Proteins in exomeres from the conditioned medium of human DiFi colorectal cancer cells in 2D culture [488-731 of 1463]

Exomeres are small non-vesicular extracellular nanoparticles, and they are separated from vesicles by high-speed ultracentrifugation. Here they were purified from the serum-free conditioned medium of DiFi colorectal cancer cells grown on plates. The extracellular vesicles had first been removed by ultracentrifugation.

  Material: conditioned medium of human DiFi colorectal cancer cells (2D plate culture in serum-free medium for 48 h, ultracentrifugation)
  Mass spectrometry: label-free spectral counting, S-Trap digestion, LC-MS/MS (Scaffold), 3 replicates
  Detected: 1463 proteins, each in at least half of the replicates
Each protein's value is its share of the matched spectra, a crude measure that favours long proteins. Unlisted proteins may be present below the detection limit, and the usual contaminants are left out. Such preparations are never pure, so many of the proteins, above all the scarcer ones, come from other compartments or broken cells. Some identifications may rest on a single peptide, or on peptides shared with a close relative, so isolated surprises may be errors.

  RAB7A – Ras-related protein Rab-7a [P51149] | 0.051%
  MDH1 – Malate dehydrogenase, cytoplasmic [P40925] | 0.051%
  PLBD1 – Phospholipase B-like 1 [Q6P4A8] | 0.051%
  HADH – Hydroxyacyl-coenzyme A dehydrogenase, mitochondrial [Q16836] | 0.051%
  CLUH – Clustered mitochondria protein homolog [O75153] | 0.05%
  ALDH2 – Aldehyde dehydrogenase, mitochondrial [P05091] | 0.05%
  EIF3K – Eukaryotic translation initiation factor 3 subunit K [Q9UBQ5] | 0.05%
  CANT1 – Soluble calcium-activated nucleotidase 1 [Q8WVQ1] | 0.05%
  COPS6 – COP9 signalosome complex subunit 6 [Q7L5N1] | 0.05%
  MYL12A – Myosin regulatory light chain 12A [P19105] | 0.05%
  PSMC4 – 26S proteasome regulatory subunit 6B [P43686] | 0.05%
  SF3A3 – Splicing factor 3A subunit 3 [Q12874] | 0.05%
  PDXK – Pyridoxal kinase [O00764] | 0.05%
  ALDH9A1 – 4-trimethylaminobutyraldehyde dehydrogenase [P49189] | 0.05%
  DDX1 – ATP-dependent RNA helicase DDX1 [Q92499] | 0.049%
  GLUL – Glutamine synthetase [P15104] | 0.049%
  LAMB3 – Laminin subunit beta-3 [Q13751] | 0.049%
  ESD – S-formylglutathione hydrolase [P10768] | 0.048%
  XPOT – Exportin-T [O43592] | 0.048%
  RPL12 – Large ribosomal subunit protein uL11 [P30050] | 0.048%
  GNPDA2 – Glucosamine-6-phosphate deaminase 2 [Q8TDQ7] | 0.048%
  PPP5C – Serine/threonine-protein phosphatase 5 [P53041] | 0.048%
  PSAT1 – Phosphoserine aminotransferase [Q9Y617] | 0.048%
  DDX17 – Probable ATP-dependent RNA helicase DDX17 [Q92841] | 0.048%
  APEX1 – DNA repair nuclease/redox regulator APEX1 [P27695] | 0.047%
  PLTP – Phospholipid transfer protein [P55058] | 0.047%
  SYNCRIP – Heterogeneous nuclear ribonucleoprotein Q [O60506] | 0.047%
  PPP1CC – Serine/threonine-protein phosphatase PP1-gamma catalytic subunit [P36873] | 0.047%
  AP1G2 – AP-1 complex subunit gamma-like 2 [O75843] | 0.047%
  MCM3 – DNA replication licensing factor MCM3 [P25205] | 0.047%
  ACTR1A – Alpha-centractin [P61163] | 0.047%
  EIF6 – Eukaryotic translation initiation factor 6 [P56537] | 0.047%
  SHMT2 – Serine hydroxymethyltransferase, mitochondrial [P34897] | 0.046%
  FUCA2 – Plasma alpha-L-fucosidase [Q9BTY2] | 0.046%
  PSMD11 – 26S proteasome non-ATPase regulatory subunit 11 [O00231] | 0.046%
  THOP1 – Thimet oligopeptidase [P52888] | 0.046%
  DERA – Deoxyribose-phosphate aldolase [Q9Y315] | 0.046%
  CALR – Calreticulin [P27797] | 0.046%
  ENO2 – Gamma-enolase [P09104] | 0.046%
  PGAM1 – Phosphoglycerate mutase 1 [P18669] | 0.046%
  GALNT6 – Polypeptide N-acetylgalactosaminyltransferase 6 [Q8NCL4] | 0.045%
  DNAJC3 – DnaJ homolog subfamily C member 3 [Q13217] | 0.045%
  RANGAP1 – Ran GTPase-activating protein 1 [P46060] | 0.045%
  SARS1 – Serine--tRNA ligase, cytoplasmic [P49591] | 0.045%
  ADK – Adenosine kinase [P55263] | 0.045%
  POLR2B – DNA-directed RNA polymerase II subunit RPB2 [P30876] | 0.045%
  NAA15 – N-alpha-acetyltransferase 15, NatA auxiliary subunit [Q9BXJ9] | 0.045%
  EIF2S1 – Eukaryotic translation initiation factor 2 subunit 1 [P05198] | 0.045%
  RPL10A – Large ribosomal subunit protein uL1 [P62906] | 0.045%
  HARS1 – Histidine--tRNA ligase, cytoplasmic [P12081] | 0.045%
  RNASE1 – Ribonuclease pancreatic [P07998] | 0.045%
  OLA1 – Obg-like ATPase 1 [Q9NTK5] | 0.045%
  LGALS3 – Galectin-3 [P17931] | 0.045%
  SHMT1 – Serine hydroxymethyltransferase, cytosolic [P34896] | 0.045%
  ABCE1 – ATP-binding cassette sub-family E member 1 [P61221] | 0.044%
  GDA – Guanine deaminase [Q9Y2T3] | 0.044%
  SLC39A10 – Zinc transporter ZIP10 [Q9ULF5] | 0.043%
  EIF3I – Eukaryotic translation initiation factor 3 subunit I [Q13347] | 0.043%
  SEPTIN8 – Septin-8 [Q92599] | 0.043%
  AIMP2 – Aminoacyl tRNA synthase complex-interacting multifunctional protein 2 [Q13155] | 0.043%
  COPS5 – COP9 signalosome complex subunit 5 [Q92905] | 0.043%
  DNAJA2 – DnaJ homolog subfamily A member 2 [O60884] | 0.043%
  MDK – Midkine [P21741] | 0.043%
  NAP1L1 – Nucleosome assembly protein 1-like 1 [P55209] | 0.043%
  PCBP2 – Poly(rC)-binding protein 2 [Q15366] | 0.043%
  CMAS – N-acylneuraminate cytidylyltransferase [Q8NFW8] | 0.043%
  CTH – Cystathionine gamma-lyase [P32929] | 0.043%
  PTPRF – Receptor-type tyrosine-protein phosphatase F [P10586] | 0.043%
  UBA3 – NEDD8-activating enzyme E1 catalytic subunit [Q8TBC4] | 0.043%
  NUDT21 – Cleavage and polyadenylation specificity factor subunit 5 [O43809] | 0.043%
  FTL – Ferritin light chain [P02792] | 0.043%
  SNRPD2 – Small nuclear ribonucleoprotein Sm D2 [P62316] | 0.043%
  HMGA1 – High mobility group protein HMG-I/HMG-Y [P17096] | 0.043%
  ADH5 – Alcohol dehydrogenase class-3 [P11766] | 0.043%
  SUB1 – Activated RNA polymerase II transcriptional coactivator p15 [P53999] | 0.043%
  H6PD – GDH/6PGL endoplasmic bifunctional protein [O95479] | 0.042%
  ARPC4 – Actin-related protein 2/3 complex subunit 4 [P59998] | 0.042%
  GALNS – N-acetylgalactosamine-6-sulfatase [P34059] | 0.042%
  PSMD14 – 26S proteasome non-ATPase regulatory subunit 14 [O00487] | 0.042%
  CCAR1 – Cell division cycle and apoptosis regulator protein 1 [Q8IX12] | 0.042%
  ADSS2 – Adenylosuccinate synthetase isozyme 2 [P30520] | 0.042%
  ARPC1A – Actin-related protein 2/3 complex subunit 1A [Q92747] | 0.042%
  HNRNPF – Heterogeneous nuclear ribonucleoprotein F [P52597] | 0.042%
  DDX39A – ATP-dependent RNA helicase DDX39A [O00148] | 0.042%
  PSME2 – Proteasome activator complex subunit 2 [Q9UL46] | 0.042%
  TALDO1 – Transaldolase [P37837] | 0.041%
  CTSS – Cathepsin S [P25774] | 0.041%
  RTCB – RNA-splicing ligase RtcB homolog [Q9Y3I0] | 0.041%
  MCM5 – DNA replication licensing factor MCM5 [P33992] | 0.041%
  CD9 – CD9 antigen [P21926] | 0.04%
  HMGCS1 – Hydroxymethylglutaryl-CoA synthase, cytoplasmic [Q01581] | 0.04%
  EEF1B2 – Elongation factor 1-beta [P24534] | 0.04%
  RAB14 – Ras-related protein Rab-14 [P61106] | 0.04%
  DNASE1 – Deoxyribonuclease-1 [P24855] | 0.04%
  BUB3 – Mitotic checkpoint protein BUB3 [O43684] | 0.04%
  FUCA1 – Tissue alpha-L-fucosidase [P04066] | 0.04%
  GMPR2 – GMP reductase 2 [Q9P2T1] | 0.04%
  SF3B4 – Splicing factor 3B subunit 4 [Q15427] | 0.04%
  TXNDC5 – Thioredoxin domain-containing protein 5 [Q8NBS9] | 0.04%
  TPM4 – Tropomyosin alpha-4 chain [P67936] | 0.04%
  DNAJA1 – DnaJ homolog subfamily A member 1 [P31689] | 0.04%
  SF3B2 – Splicing factor 3B subunit 2 [Q13435] | 0.04%
  ASL – Argininosuccinate lyase [P04424] | 0.04%
  CUL2 – Cullin-2 [Q13617] | 0.04%
  TAGLN2 – Transgelin-2 [P37802] | 0.04%
  PLCB3 – 1-phosphatidylinositol 4,5-bisphosphate phosphodiesterase beta-3 [Q01970] | 0.04%
  NOTCH1 – Neurogenic locus notch homolog protein 1 [P46531] | 0.039%
  PRSS23 – Serine protease 23 [O95084] | 0.039%
  SOD3 – Extracellular superoxide dismutase [Cu-Zn] [P08294] | 0.039%
  DCPS – m7GpppX diphosphatase [Q96C86] | 0.039%
  RPS2 – Small ribosomal subunit protein uS5 [P15880] | 0.039%
  LNPEP – Leucyl-cystinyl aminopeptidase [Q9UIQ6] | 0.039%
  PLS3 – Plastin-3 [P13797] | 0.039%
  NPLOC4 – Nuclear protein localization protein 4 homolog [Q8TAT6] | 0.039%
  CRYL1 – Lambda-crystallin homolog [Q9Y2S2] | 0.039%
  TRIM28 – Transcription intermediary factor 1-beta [Q13263] | 0.039%
  PRPS2 – Ribose-phosphate pyrophosphokinase 2 [P11908] | 0.039%
  PRKAR2A – cAMP-dependent protein kinase type II-alpha regulatory subunit [P13861] | 0.038%
  C1QBP – Complement component 1 Q subcomponent-binding protein, mitochondrial [Q07021] | 0.038%
  H1-5 – Histone H1.5 [P16401] | 0.038%
  MELTF – Melanotransferrin [P08582] | 0.038%
  DSTN – Destrin [P60981] | 0.038%
  ARRB1 – Beta-arrestin-1 [P49407] | 0.038%
  EEF1D – Elongation factor 1-delta [P29692] | 0.037%
  THOC5 – THO complex subunit 5 [Q13769] | 0.037%
  SERPINB5 – Serpin B5 [P36952] | 0.037%
  RPS27A – Ubiquitin-ribosomal protein eS31 fusion protein [P62979] | 0.037%
  TOMM70 – Mitochondrial import receptor subunit TOM70 [O94826] | 0.037%
  TOR1B – Torsin-1B [O14657] | 0.037%
  OPA1 – Dynamin-like GTPase OPA1, mitochondrial [O60313] | 0.037%
  NOP56 – Nucleolar protein 56 [O00567] | 0.037%
  ACAT2 – Acetyl-CoA acetyltransferase, cytosolic [Q9BWD1] | 0.037%
  CS – Citrate synthase, mitochondrial [O75390] | 0.037%
  MAT2B – Methionine adenosyltransferase 2 subunit beta [Q9NZL9] | 0.037%
  HNRNPR – Heterogeneous nuclear ribonucleoprotein R [O43390] | 0.037%
  FDPS – Farnesyl pyrophosphate synthase [P14324] | 0.037%
  DDB2 – DNA damage-binding protein 2 [Q92466] | 0.037%
  SERPINI1 – Neuroserpin [Q99574] | 0.036%
  SYNE2 – Nesprin-2 [Q8WXH0] | 0.036%
  GCN1 – Stalled ribosome sensor GCN1 [Q92616] | 0.036%
  HS6ST2 – Heparan-sulfate 6-O-sulfotransferase 2 [Q96MM7] | 0.036%
  COPG2 – Coatomer subunit gamma-2 [Q9UBF2] | 0.036%
  HDAC1 – Histone deacetylase 1 [Q13547] | 0.036%
  ACTL6A – Actin-like protein 6A [O96019] | 0.036%
  COPE – Coatomer subunit epsilon [O14579] | 0.036%
  RTN4 – Reticulon-4 [Q9NQC3] | 0.036%
  COMT – Catechol O-methyltransferase [P21964] | 0.036%
  HPRT1 – Hypoxanthine-guanine phosphoribosyltransferase [P00492] | 0.036%
  QPRT – Nicotinate-nucleotide pyrophosphorylase [carboxylating] [Q15274] | 0.035%
  KLK10 – Kallikrein-10 [O43240] | 0.035%
  TNPO2 – Transportin-2 [O14787] | 0.035%
  SEC31A – Protein transport protein Sec31A [O94979] | 0.035%
  NUDCD1 – NudC domain-containing protein 1 [Q96RS6] | 0.035%
  CTBP1 – C-terminal-binding protein 1 [Q13363] | 0.035%
  PAFAH1B1 – Platelet-activating factor acetylhydrolase IB subunit beta [P43034] | 0.035%
  DDC – Aromatic-L-amino-acid decarboxylase [P20711] | 0.035%
  SSRP1 – FACT complex subunit SSRP1 [Q08945] | 0.035%
  IARS2 – Isoleucine--tRNA ligase, mitochondrial [Q9NSE4] | 0.035%
  ERO1A – ERO1-like protein alpha [Q96HE7] | 0.035%
  GPC1 – Glypican-1 [P35052] | 0.035%
  HTT – Huntingtin [P42858] | 0.035%
  FARSB – Phenylalanine--tRNA ligase beta subunit [Q9NSD9] | 0.034%
  PAPSS1 – Bifunctional 3'-phosphoadenosine 5'-phosphosulfate synthase 1 [O43252] | 0.034%
  ALDH1B1 – Aldehyde dehydrogenase X, mitochondrial [P30837] | 0.034%
  PYCR3 – Pyrroline-5-carboxylate reductase 3 [Q53H96] | 0.034%
  CPSF1 – Cleavage and polyadenylation specificity factor subunit 1 [Q10570] | 0.034%
  PPP2R2A – Serine/threonine-protein phosphatase 2A 55 kDa regulatory subunit B alpha isoform [P63151] | 0.034%
  KPNA1 – Importin subunit alpha-5 [P52294] | 0.034%
  TBL1XR1 – F-box-like/WD repeat-containing protein TBL1XR1 [Q9BZK7] | 0.034%
  RO60 – RNA-binding protein RO60 [P10155] | 0.034%
  ARPC5 – Actin-related protein 2/3 complex subunit 5 [O15511] | 0.034%
  DSG2 – Desmoglein-2 [Q14126] | 0.034%
  PPP2CA – Serine/threonine-protein phosphatase 2A catalytic subunit alpha isoform [P67775] | 0.034%
  RPS12 – Small ribosomal subunit protein eS12 [P25398] | 0.034%
  PPP6R3 – Serine/threonine-protein phosphatase 6 regulatory subunit 3 [Q5H9R7] | 0.034%
  PGM3 – Phosphoacetylglucosamine mutase [O95394] | 0.034%
  RABGAP1 – Rab GTPase-activating protein 1 [Q9Y3P9] | 0.034%
  SUPT6H – Transcription elongation factor SPT6 [Q7KZ85] | 0.034%
  NIPSNAP3A – Protein NipSnap homolog 3A [Q9UFN0] | 0.034%
  HNRNPDL – Heterogeneous nuclear ribonucleoprotein D-like [O14979] | 0.034%
  EZR – Ezrin [P15311] | 0.034%
  HNRNPAB – Heterogeneous nuclear ribonucleoprotein A/B [Q99729] | 0.034%
  PCDH19 – Protocadherin-19 [Q8TAB3] | 0.033%
  HYOU1 – Hypoxia up-regulated protein 1 [Q9Y4L1] | 0.033%
  SORT1 – Sortilin [Q99523] | 0.033%
  FLII – Protein flightless-1 homolog [Q13045] | 0.033%
  RPS3A – Small ribosomal subunit protein eS1 [P61247] | 0.033%
  NQO1 – NAD(P)H dehydrogenase [quinone] 1 [P15559] | 0.033%
  PSME3 – Proteasome activator complex subunit 3 [P61289] | 0.033%
  CTPS2 – CTP synthase 2 [Q9NRF8] | 0.032%
  RAD21 – Double-strand-break repair protein rad21 homolog [O60216] | 0.032%
  GPHN – Gephyrin [Q9NQX3] | 0.032%
  SERPINH1 – Serpin H1 [P50454] | 0.032%
  CAPRIN1 – Caprin-1 [Q14444] | 0.032%
  RRP9 – U3 small nucleolar RNA-interacting protein 2 [O43818] | 0.032%
  SNRPE – Small nuclear ribonucleoprotein E [P62304] | 0.032%
  MTAP – S-methyl-5'-thioadenosine phosphorylase [Q13126] | 0.032%
  KCNAB2 – Voltage-gated potassium channel subunit beta-2 [Q13303] | 0.032%
  TCN1 – Transcobalamin-1 [P20061] | 0.032%
  LARS1 – Leucine--tRNA ligase, cytoplasmic [Q9P2J5] | 0.032%
  CKAP5 – Cytoskeleton-associated protein 5 [Q14008] | 0.032%
  PARP1 – Poly [ADP-ribose] polymerase 1 [P09874] | 0.032%
  CD81 – CD81 antigen [P60033] | 0.031%
  CEACAM5 – Cell adhesion molecule CEACAM5 [P06731] | 0.031%
  SRPK1 – SRSF protein kinase 1 [Q96SB4] | 0.031%
  RPS4X – Small ribosomal subunit protein eS4, X isoform [P62701] | 0.031%
  AP2S1 – AP-2 complex subunit sigma [P53680] | 0.031%
  NPEPL1 – Probable aminopeptidase NPEPL1 [Q8NDH3] | 0.031%
  RCC1 – Regulator of chromosome condensation [P18754] | 0.031%
  SEC24B – Protein transport protein Sec24B [O95487] | 0.031%
  ENGASE – Cytosolic endo-beta-N-acetylglucosaminidase [Q8NFI3] | 0.031%
  MAN2C1 – Alpha-mannosidase 2C1 [Q9NTJ4] | 0.031%
  CTSZ – Cathepsin Z [Q9UBR2] | 0.031%
  AP3D1 – AP-3 complex subunit delta-1 [O14617] | 0.031%
  PSME1 – Proteasome activator complex subunit 1 [Q06323] | 0.031%
  MTA2 – Metastasis-associated protein MTA2 [O94776] | 0.031%
  HSPBP1 – Hsp70-binding protein 1 [Q9NZL4] | 0.031%
  PSME4 – Proteasome activator complex subunit 4 [Q14997] | 0.03%
  ATP6AP2 – Renin receptor [O75787] | 0.03%
  MBTPS1 – Membrane-bound transcription factor site-1 protease [Q14703] | 0.03%
  RHOA – Transforming protein RhoA [P61586] | 0.03%
  STC2 – Stanniocalcin-2 [O76061] | 0.029%
  SFPQ – Splicing factor, proline- and glutamine-rich [P23246] | 0.029%
  NOP58 – Nucleolar protein 58 [Q9Y2X3] | 0.029%
  PSMB10 – Proteasome subunit beta type-10 [P40306] | 0.029%
  OTUB1 – Ubiquitin thioesterase OTUB1 [Q96FW1] | 0.029%
  XPO7 – Exportin-7 [Q9UIA9] | 0.029%
  ARSA – Arylsulfatase A [P15289] | 0.029%
  DDX21 – Nucleolar RNA helicase 2 [Q9NR30] | 0.029%
  CAPNS1 – Calpain small subunit 1 [P04632] | 0.029%
  DIAPH1 – Protein diaphanous homolog 1 [O60610] | 0.029%
  TPM3 – Tropomyosin alpha-3 chain [P06753] | 0.029%
  CHD4 – Chromodomain-helicase-DNA-binding protein 4 [Q14839] | 0.029%
  HCFC1 – Host cell factor 1 [P51610] | 0.029%
  PLAA – Phospholipase A-2-activating protein [Q9Y263] | 0.029%
  ATP6V1B2 – V-type proton ATPase subunit B, brain isoform [P21281] | 0.029%
  ALAD – Delta-aminolevulinic acid dehydratase [P13716] | 0.029%
  CBR1 – Carbonyl reductase [NADPH] 1 [P16152] | 0.029%
  SMARCC1 – SWI/SNF complex subunit SMARCC1 [Q92922] | 0.029%
  CTSB – Cathepsin B [P07858] | 0.029%
  HMGN1 – Non-histone chromosomal protein HMG-14 [P05114] | 0.029%
  ITGB4 – Integrin beta-4 [P16144] | 0.028%
  ST3GAL4 – CMP-N-acetylneuraminate-beta-galactosamide-alpha-2,3-sialyltransferase 4 [Q11206] | 0.028%
  ARRDC1 – Arrestin domain-containing protein 1 [Q8N5I2] | 0.028%